## PAQR8 (Membrane progestin receptor beta) in Homo sapiens [Q8TEZ7]

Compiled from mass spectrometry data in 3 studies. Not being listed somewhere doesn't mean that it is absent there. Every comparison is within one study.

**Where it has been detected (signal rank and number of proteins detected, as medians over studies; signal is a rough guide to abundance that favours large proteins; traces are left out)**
- iPSC-derived cardiomyocytes; rank 6400 of 11000 (1 study)

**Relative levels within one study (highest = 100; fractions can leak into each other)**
- P12-ICHIKAWA cells 100, RCH-ACV cells 97, CCRF-HSB-2 cells 91, ALL-PO cells 81, down to MOLT-14 cells 27

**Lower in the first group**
- hypoxia vs normoxia, both at pH 6.4, in human SW1222 colorectal cancer cells: 2.4-fold (n=3)